Proteins in the 100–200 kDa size-exclusion fractions of human HEK293T cell lysate (rows 1–513 of 1539)

Native Triton X-100 lysates of wild-type human HEK293T cells were separated by size-exclusion chromatography. The fractions where the mitochondrial flavoprotein AIFM1 and its partner MIA40 (CHCHD4) elute, at an apparent size of about 100–200 kDa, were pooled and analysed by label-free proteomics. This is a size-selected fraction of a whole-cell lysate, so it holds whatever proteins or complexes happen to elute in that window, not a purified AIFM1 complex.

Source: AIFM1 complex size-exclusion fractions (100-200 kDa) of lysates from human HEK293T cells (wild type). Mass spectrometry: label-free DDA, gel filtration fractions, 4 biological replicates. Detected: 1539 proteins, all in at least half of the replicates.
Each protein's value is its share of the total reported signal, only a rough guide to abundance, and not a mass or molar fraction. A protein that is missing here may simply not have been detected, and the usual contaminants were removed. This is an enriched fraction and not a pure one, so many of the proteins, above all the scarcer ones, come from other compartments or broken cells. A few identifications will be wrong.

HSP90AB1 [P08238]	5.3%
HSP90AA1 [P07900]	4%
HSP90B1 [P14625]	2.8%
HSPA8 [P11142]	2.2%
HSPA1B/HSPA1A [P0DMV9]	1.8%
KHSRP [Q92945]	1.8%
PHGDH [O43175]	1.7%
PARP1 [P09874]	1.4%
GANAB [Q14697]	1.3%
TUBA1B [P68363]	1.1%
TLN1 [Q9Y490]	1.1%
IMPDH2 [P12268]	1%
HSPA9 [P38646]	0.94%
HSPA5 [P11021]	0.89%
SHMT2 [P34897]	0.89%
PAICS [P22234]	0.86%
PRKCSH [P14314]	0.85%
ST13/ST13P5 [P50502]	0.79%
HSPA4 [P34932]	0.77%
VCP [P55072]	0.74%
TPM4 [P67936]	0.71%
HSPH1 [Q92598]	0.68%
MCM4 [P33991]	0.68%
HDLBP [Q00341]	0.65%
MCM6 [Q14566]	0.65%
MCM2 [P49736]	0.64%
NPM1 [P06748]	0.64%
TUBB [P07437]	0.63%
ATP1A1 [P05023]	0.61%
ACLY [P53396]	0.61%
VDAC1 [P21796]	0.54%
FUBP1 [Q96AE4]	0.54%
EEF1A1/EEF1A1P5 [P68104]	0.54%
TRIM28 [Q13263]	0.52%
EPB41L2 [O43491]	0.52%
CCT2 [P78371]	0.5%
AIFM1 [O95831]	0.49%
KPNB1 [Q14974]	0.49%
HSPD1 [P10809]	0.49%
VDAC2 [P45880]	0.47%
GART [P22102]	0.47%
CANX [P27824]	0.47%
RPN1 [P04843]	0.46%
HYOU1 [Q9Y4L1]	0.46%
PRDX1 [Q06830]	0.46%
SUPT16H [Q9Y5B9]	0.45%
CSDE1 [O75534]	0.44%
FASN [P49327]	0.42%
MCM7 [P33993]	0.42%
STIP1 [P31948]	0.41%
PRDX4 [Q13162]	0.4%
XRCC6 [P12956]	0.4%
NONO [Q15233]	0.4%
GLUD1/GLUD2 [P00367]	0.39%
CKMT1A [P12532]	0.39%
CCT6A [P40227]	0.38%
CCT3 [P49368]	0.38%
SLC25A5 [P05141]	0.37%
NAP1L1 [P55209]	0.37%
NAP1L4 [Q99733]	0.37%
MCM3 [P25205]	0.36%
ATP5F1B [P06576]	0.36%
ACTG1/ACTG2/ACTA2 [P63261]	0.35%
TCP1 [P17987]	0.35%
MTHFD1 [P11586]	0.35%
NASP [P49321]	0.34%
DNAJA1 [P31689]	0.32%
CCT4 [P50991]	0.32%
PPM1G [O15355]	0.31%
DNMT1 [P26358]	0.31%
RUVBL1 [Q9Y265]	0.29%
CCT7 [Q99832]	0.28%
ATP2A2 [P16615]	0.28%
SF1 [Q15637]	0.28%
SERBP1 [Q8NC51]	0.28%
SET [Q01105]	0.28%
RUVBL2 [Q9Y230]	0.27%
MSH6 [P52701]	0.27%
CCT5 [P48643]	0.26%
ATP5F1A [P25705]	0.26%
CAND1 [Q86VP6]	0.25%
PSMA1 [P25786]	0.25%
TMPO [P42166]	0.24%
CALD1 [Q05682]	0.24%
CAP1 [Q01518]	0.24%
SNX2 [O60749]	0.23%
EEF1G [P26641]	0.23%
CORO1B [Q9BR76]	0.23%
CSE1L [P55060]	0.22%
VIM [P08670]	0.22%
ESYT1 [Q9BSJ8]	0.22%
HSD17B10 [Q99714]	0.21%
PYCR2 [Q96C36]	0.21%
FARSB [Q9NSD9]	0.21%
CCT8 [P50990]	0.21%
PSMA7 [O14818]	0.21%
KHDRBS1 [Q07666]	0.2%
XRCC5 [P13010]	0.2%
TXLNA [P40222]	0.2%
EIF4B [P23588]	0.2%
IDH3A [P50213]	0.19%
GARS1 [P41250]	0.19%
PSPC1 [Q8WXF1]	0.18%
STRAP [Q9Y3F4]	0.18%
HSPA4L [O95757]	0.18%
HSD17B4 [P51659]	0.18%
DPYSL2 [Q16555]	0.18%
TPM3 [P06753]	0.17%
EEF1B2 [P24534]	0.17%
TCERG1 [O14776]	0.17%
PPP2R1A [P30153]	0.17%
EZR [P15311]	0.17%
PNPT1 [Q8TCS8]	0.17%
TUBB4B [P68371]	0.16%
CTTN [Q14247]	0.16%
SRRT [Q9BXP5]	0.16%
NUDT21 [O43809]	0.16%
UQCRC1 [P31930]	0.15%
LRPPRC [P42704]	0.15%
BUB3 [O43684]	0.15%
COX5B [P10606]	0.15%
COX5A [P20674]	0.15%
NAA10 [P41227]	0.15%
SNX6 [Q9UNH7]	0.15%
PSMA6 [P60900]	0.15%
DNM2 [P50570]	0.15%
STUB1 [Q9UNE7]	0.14%
TARS1 [P26639]	0.14%
PYCR1 [P32322]	0.14%
ATP5PO [P48047]	0.14%
PRKAR2A [P13861]	0.14%
HDGFL2 [Q7Z4V5]	0.14%
PPAT [Q06203]	0.14%
RPSA [P08865]	0.14%
CORO1C [Q9ULV4]	0.13%
SRSF4 [Q08170]	0.13%
AP1B1 [Q10567]	0.13%
PSMA5 [P28066]	0.13%
UQCRC2 [P22695]	0.13%
PFKM [P08237]	0.13%
PRDX2 [P32119]	0.13%
PUF60 [Q9UHX1]	0.13%
TMED10 [P49755]	0.13%
ACTN1 [P12814]	0.13%
UBE2O [Q9C0C9]	0.12%
CPSF7 [Q8N684]	0.12%
SNX5 [Q9Y5X3]	0.12%
CCDC47 [Q96A33]	0.12%
PSMB6 [P28072]	0.12%
UQCRH [P07919]	0.12%
UBXN4 [Q92575]	0.12%
MCM5 [P33992]	0.12%
COX6A1 [P12074]	0.12%
RPL5 [P46777]	0.12%
PSMA2 [P25787]	0.12%
EIF5B [O60841]	0.12%
ZRANB2 [O95218]	0.11%
SLK [Q9H2G2]	0.11%
SEPTIN2 [Q15019]	0.11%
P3H1 [Q32P28]	0.11%
UBQLN1 [Q9UMX0]	0.11%
SEC23A [Q15436]	0.11%
EIF4G2 [P78344]	0.11%
OSBP [P22059]	0.11%
NUDC [Q9Y266]	0.11%
DPYSL5 [Q9BPU6]	0.11%
RPL24 [P83731]	0.11%
HTATSF1 [O43719]	0.11%
SSRP1 [Q08945]	0.11%
GLUL [P15104]	0.11%
EEF1D [P29692]	0.11%
TFRC [P02786]	0.11%
RPS21 [P63220]	0.11%
BCLAF1 [Q9NYF8]	0.11%
SLC1A5 [Q15758]	0.11%
ATXN2L [Q8WWM7]	0.11%
CPSF6 [Q16630]	0.1%
TNPO1 [Q92973]	0.1%
CCDC6 [Q16204]	0.1%
LONP1 [P36776]	0.1%
ZYX [Q15942]	0.1%
AFDN [P55196]	0.1%
PACSIN2 [Q9UNF0]	0.1%
CSTF2 [P33240]	0.1%
SLC3A2 [P08195]	0.1%
SLC7A5 [Q01650]	0.1%
GSPT1/GSPT2 [P15170]	0.1%
SND1 [Q7KZF4]	0.099%
ACTR3 [P61158]	0.098%
DDX46 [Q7L014]	0.097%
AP2A2 [O94973]	0.097%
FARSA [Q9Y285]	0.097%
TPP2 [P29144]	0.097%
NNT [Q13423]	0.097%
PKM [P14618]	0.095%
C1QBP [Q07021]	0.095%
ACTR2 [P61160]	0.094%
CSNK2A1/CSNK2A3 [P68400]	0.093%
GALNT2 [Q10471]	0.093%
SEPTIN11 [Q9NVA2]	0.09%
RPS27/RPS27L [P42677]	0.089%
TARDBP [Q13148]	0.089%
MAGED2 [Q9UNF1]	0.088%
NAA15 [Q9BXJ9]	0.088%
RPN2 [P04844]	0.088%
PDHA1 [P08559]	0.086%
COX4I1 [P13073]	0.086%
ATP6V1A [P38606]	0.085%
USP7 [Q93009]	0.085%
LMNA [P02545]	0.084%
P4HB [P07237]	0.083%
H3-3A [P84243]	0.083%
DNAJA2 [O60884]	0.083%
APEH [P13798]	0.083%
ATP5PD [O75947]	0.082%
PRCC [Q92733]	0.081%
LAP3 [P28838]	0.081%
TSNAX [Q99598]	0.081%
FKBP8 [Q14318]	0.08%
ENAH [Q8N8S7]	0.08%
OGA [O60502]	0.08%
NUP93 [Q8N1F7]	0.08%
SDHA [P31040]	0.079%
RBM26 [Q5T8P6]	0.079%
VAPA [Q9P0L0]	0.079%
EMD [P50402]	0.077%
SLIRP [Q9GZT3]	0.076%
RPS12 [P25398]	0.076%
LIG1 [P18858]	0.075%
PRDX3 [P30048]	0.075%
DDX17 [Q92841]	0.073%
SNRPG/SNRPGP15 [P62308]	0.072%
PSMA3 [P25788]	0.072%
CARM1 [Q86X55]	0.072%
ATP1B3 [P54709]	0.072%
ATP5ME [P56385]	0.071%
SLC25A3 [Q00325]	0.071%
COX6B1 [P14854]	0.071%
PFKP [Q01813]	0.071%
SEPTIN7 [Q16181]	0.07%
CTNND1 [O60716]	0.07%
RNF40 [O75150]	0.07%
SRP9 [P49458]	0.069%
DDOST [P39656]	0.069%
RAVER1 [Q8IY67]	0.069%
RAB3GAP1 [Q15042]	0.069%
BSG [P35613]	0.069%
CLPP [Q16740]	0.068%
PFKL [P17858]	0.068%
ACTN4 [O43707]	0.068%
PTPN1 [P18031]	0.067%
RANBP3 [Q9H6Z4]	0.067%
RAE1 [P78406]	0.067%
TPM1 [P09493]	0.067%
HGS [O14964]	0.067%
SUPT5H [O00267]	0.066%
SNRPN/SNRPB [P63162]	0.066%
RPS17 [P08708]	0.066%
DNAJC2 [Q99543]	0.066%
RTCB [Q9Y3I0]	0.065%
GAPVD1 [Q14C86]	0.065%
RBBP7 [Q16576]	0.065%
IRS4 [O14654]	0.065%
NUP155 [O75694]	0.065%
DNAAF5 [Q86Y56]	0.065%
EPB41 [P11171]	0.065%
XPO1 [O14980]	0.065%
TTLL12 [Q14166]	0.065%
KPNA1 [P52294]	0.064%
RANGAP1 [P46060]	0.064%
ISYNA1 [Q9NPH2]	0.064%
ATP2B1 [P20020]	0.064%
LETM1 [O95202]	0.064%
TECR [Q9NZ01]	0.063%
SRP14 [P37108]	0.063%
TXNDC5 [Q8NBS9]	0.063%
SRSF6 [Q13247]	0.063%
SUPT6H [Q7KZ85]	0.063%
YTHDF2 [Q9Y5A9]	0.063%
XRCC1 [P18887]	0.063%
POLD2 [P49005]	0.063%
PRMT1 [Q99873]	0.062%
VDAC3 [Q9Y277]	0.062%
VTA1 [Q9NP79]	0.062%
UPF1 [Q92900]	0.062%
DDX1 [Q92499]	0.062%
DYRK1A [Q13627]	0.061%
CARS1 [P49589]	0.061%
SSB [P05455]	0.061%
IDH3B [O43837]	0.061%
DNM1L [O00429]	0.061%
SDF2L1 [Q9HCN8]	0.061%
PSMC4 [P43686]	0.061%
EIF2S3/EIF2S3B [P41091]	0.06%
NUP62 [P37198]	0.059%
AKT1S1 [Q96B36]	0.059%
UGGT1 [Q9NYU2]	0.059%
BCAP31 [P51572]	0.059%
NUDT5 [Q9UKK9]	0.058%
DDB1 [Q16531]	0.058%
PUM1 [Q14671]	0.058%
RAN [P62826]	0.058%
PPP2CA/PPP2CB [P67775]	0.058%
THRAP3 [Q9Y2W1]	0.058%
CUL1 [Q13616]	0.057%
VAPB [O95292]	0.057%
SEC62 [Q99442]	0.057%
APPL1 [Q9UKG1]	0.057%
HNRNPK [P61978]	0.057%
DNAJB11 [Q9UBS4]	0.057%
HADHA [P40939]	0.056%
CLUH [O75153]	0.056%
HADHB [P55084]	0.056%
PLOD2 [O00469]	0.056%
IRF2BP2 [Q7Z5L9]	0.056%
EIF4G1 [Q04637]	0.055%
PSMD11 [O00231]	0.055%
VPS35 [Q96QK1]	0.055%
CUL3 [Q13618]	0.055%
SNRNP70 [P08621]	0.054%
AGPS [O00116]	0.054%
HNRNPM [P52272]	0.054%
RBX1 [P62877]	0.054%
TMED9 [Q9BVK6]	0.054%
GFPT1 [Q06210]	0.054%
GPS1 [Q13098]	0.054%
ECH1 [Q13011]	0.054%
KDM3B [Q7LBC6]	0.053%
IPO5 [O00410]	0.053%
PSMB4 [P28070]	0.053%
SNX1 [Q13596]	0.053%
UBAP2L [Q14157]	0.053%
SRSF11 [Q05519]	0.053%
KPNA6 [O60684]	0.053%
KPNA2 [P52292]	0.051%
RANBP1 [P43487]	0.051%
NDUFS8 [O00217]	0.051%
SRSF3 [P84103]	0.051%
PSME3 [P61289]	0.05%
POLD1 [P28340]	0.05%
HECTD1 [Q9ULT8]	0.05%
AP1M1 [Q9BXS5]	0.049%
CBS [P35520]	0.049%
UBTF [P17480]	0.049%
COX7B [P24311]	0.048%
PRKDC [P78527]	0.048%
IPO4 [Q8TEX9]	0.048%
CIAO1 [O76071]	0.048%
EIF3J [O75822]	0.047%
NSF [P46459]	0.047%
GTF2F1 [P35269]	0.047%
EIF3I [Q13347]	0.047%
ERH [P84090]	0.047%
TRMT1 [Q9NXH9]	0.047%
SLC25A6 [P12236]	0.047%
YAP1 [P46937]	0.046%
PGRMC1 [O00264]	0.046%
SRP72 [O76094]	0.046%
AHCYL1 [O43865]	0.046%
SMARCAD1 [Q9H4L7]	0.046%
P4HA1 [P13674]	0.045%
KIF5B [P33176]	0.045%
PRMT5 [O14744]	0.044%
H1-4 [P10412]	0.044%
IDH3G [P51553]	0.044%
HNRNPUL1 [Q9BUJ2]	0.044%
PSMB5 [P28074]	0.044%
TOMM40 [O96008]	0.044%
SGTA [O43765]	0.044%
ZNF207 [O43670]	0.044%
SH3GLB2 [Q9NR46]	0.044%
PSMC5 [P62195]	0.043%
CSNK2B [P67870]	0.043%
ORC2 [Q13416]	0.043%
AFG3L2 [Q9Y4W6]	0.043%
BLMH [Q13867]	0.043%
BAIAP2L1 [Q9UHR4]	0.043%
SFPQ [P23246]	0.043%
AP1G1 [O43747]	0.042%
SEC23IP [Q9Y6Y8]	0.042%
DCAF7 [P61962]	0.042%
DLGAP5 [Q15398]	0.042%
TOR1AIP1 [Q5JTV8]	0.042%
NUP54 [Q7Z3B4]	0.042%
CUL4B [Q13620]	0.042%
TSN [Q15631]	0.042%
SYAP1 [Q96A49]	0.041%
IK [Q13123]	0.041%
LMNB1 [P20700]	0.041%
EMC1 [Q8N766]	0.041%
UGP2 [Q16851]	0.041%
PHF6 [Q8IWS0]	0.041%
SCAMP3 [O14828]	0.04%
ATP6V1B2 [P21281]	0.04%
PRRC1 [Q96M27]	0.04%
NCL [P19338]	0.04%
EPRS1 [P07814]	0.039%
LRRC59 [Q96AG4]	0.038%
PRPF19 [Q9UMS4]	0.038%
TUFM [P49411]	0.038%
ELOC [Q15369]	0.038%
SPART [Q8N0X7]	0.038%
EEF2 [P13639]	0.038%
PRKACA [P17612]	0.038%
LBR [Q14739]	0.038%
CLASP2 [O75122]	0.038%
RTF1 [Q92541]	0.037%
FUBP3 [Q96I24]	0.037%
TRMT10C [Q7L0Y3]	0.037%
MARCKS [P29966]	0.037%
SLC16A1 [P53985]	0.037%
NUP205 [Q92621]	0.037%
IQGAP1 [P46940]	0.036%
G3BP1 [Q13283]	0.036%
ANKLE2 [Q86XL3]	0.036%
EIF3C/EIF3CL [Q99613]	0.036%
MSH2 [P43246]	0.036%
ENY2 [Q9NPA8]	0.036%
XPO5 [Q9HAV4]	0.036%
QKI [Q96PU8]	0.036%
PRPS1/PRPS1L1 [P60891]	0.036%
RTN3 [O95197]	0.036%
CAT [P04040]	0.035%
COPS4 [Q9BT78]	0.035%
SH3GLB1 [Q9Y371]	0.035%
CYC1 [P08574]	0.035%
HSPB1 [P04792]	0.035%
KCTD12 [Q96CX2]	0.035%
TBC1D15 [Q8TC07]	0.035%
DDX3X [O00571]	0.035%
RELA [Q04206]	0.034%
IMPDH1 [P20839]	0.034%
NELFE [P18615]	0.034%
TBCD [Q9BTW9]	0.034%
MTHFD1L [Q6UB35]	0.034%
RBM12 [Q9NTZ6]	0.034%
NSUN2 [Q08J23]	0.033%
CLINT1 [Q14677]	0.033%
RPL22 [P35268]	0.033%
SCFD1 [Q8WVM8]	0.033%
PDS5A [Q29RF7]	0.033%
ILK [Q13418]	0.033%
TMEM109 [Q9BVC6]	0.033%
SCYL1 [Q96KG9]	0.032%
RPL17 [P18621]	0.032%
PPP4R2 [Q9NY27]	0.032%
KLC1 [Q07866]	0.032%
ANKS1A [Q92625]	0.032%
ADD1 [P35611]	0.032%
POR [P16435]	0.032%
PYCR3 [Q53H96]	0.032%
FLNA [P21333]	0.032%
HMOX2 [P30519]	0.032%
PSMB1 [P20618]	0.031%
GOLGA6L9/GOLGA6L10/GOLGA6L19/… [A6NEM1]	0.031%
WBP11 [Q9Y2W2]	0.031%
SEC63 [Q9UGP8]	0.031%
EMC8 [O43402]	0.031%
SRP68 [Q9UHB9]	0.031%
PSMB2 [P49721]	0.031%
RPL23 [P62829]	0.031%
ATG9A [Q7Z3C6]	0.03%
ARPC1A [Q92747]	0.03%
RPA1 [P27694]	0.03%
FAF2 [Q96CS3]	0.03%
ARPC1B [O15143]	0.03%
GNB1 [P62873]	0.03%
LIG3 [P49916]	0.029%
MICALL1 [Q8N3F8]	0.029%
AMOT [Q4VCS5]	0.029%
ECI2 [O75521]	0.029%
AP2B1 [P63010]	0.029%
NUP50 [Q9UKX7]	0.029%
EIF4A1 [P60842]	0.029%
PPP1CB [P62140]	0.029%
PALLD [Q8WX93]	0.029%
GCN1 [Q92616]	0.028%
SRP19 [P09132]	0.028%
RBM4/RBM4B [Q9BWF3]	0.028%
CDK11A/CDK11B [Q9UQ88]	0.028%
PHB1 [P35232]	0.028%
FAM114A2 [Q9NRY5]	0.028%
TTC1 [Q99614]	0.028%
OGFR [Q9NZT2]	0.028%
TLK2 [Q86UE8]	0.028%
PDHB [P11177]	0.028%
SNW1 [Q13573]	0.028%
TRIP10 [Q15642]	0.028%
ARPC5 [O15511]	0.028%
RO60 [P10155]	0.028%
COPS2 [P61201]	0.028%
WDR44 [Q5JSH3]	0.027%
ATP6V1G1 [O75348]	0.027%
ATP13A1 [Q9HD20]	0.027%
SMC1A [Q14683]	0.027%
PCYT1A [P49585]	0.027%
ATP6V1E1 [P36543]	0.027%
ANAPC7 [Q9UJX3]	0.027%
PBDC1 [Q9BVG4]	0.027%
GPD2 [P43304]	0.027%
DLD [P09622]	0.027%
OPA1 [O60313]	0.027%
PSMA4 [P25789]	0.027%
COX7C [P15954]	0.027%
DDX42 [Q86XP3]	0.027%
RPS2 [P15880]	0.027%
EXOC8 [Q8IYI6]	0.027%
RABL3 [Q5HYI8]	0.027%
EMC2 [Q15006]	0.027%
ARPC2 [O15144]	0.027%
SRSF5 [Q13243]	0.027%
UBA52/RPS27A/UBB/… [P62987]	0.026%
GTF2F2 [P13984]	0.026%

Cytosolic and ER chaperones lead the list (HSP90 alpha and beta, endoplasmin, HSC70, HSP70), which fits the roughly 170–200 kDa HSP90 dimer and other chaperone assemblies eluting in this size window. Several MCM replication licensing subunits and purine biosynthesis enzymes (PAICS, GART, IMPDH2) also rank high. AIFM1 is among the 40 highest-ranked proteins here, but most of the list is unrelated proteins that simply co-elute.